== Class I SAM-dependent methyltransferase (PA1860), Pseudomonas aeruginosa [Q9I2N5] ==

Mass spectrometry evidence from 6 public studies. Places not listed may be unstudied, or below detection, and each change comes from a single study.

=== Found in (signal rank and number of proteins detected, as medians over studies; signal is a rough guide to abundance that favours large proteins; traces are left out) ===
* cultured cells — no. 1900 of 3800 (4 studies, 1000 to 2500)
* cultured cells (Pseudomonas aeruginosa with Pseudomonas phage phiKZ) — no. 1700 of 2700 (1 study)

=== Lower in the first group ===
* oxaborole-resistant mutant 10 vs wild type [Pseudomonas aeruginosa cultured in LB medium to early stationary phase]: 2.2× (n=4)
* oxaborole-resistant mutant 11 vs wild type [Pseudomonas aeruginosa cultured in LB medium to early stationary phase]: 2× (n=4)